# sec24, Protein transport protein sec24 in Neurospora crassa

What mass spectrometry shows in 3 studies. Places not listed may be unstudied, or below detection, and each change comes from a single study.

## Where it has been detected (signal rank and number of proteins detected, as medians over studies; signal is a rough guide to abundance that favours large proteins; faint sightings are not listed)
mycelium — rank 290 of 3600 (1 study)
conidia — rank 340 of 3600 (1 study)
cultured cells — rank 520 of 3200 (2 studies, 370 to 670)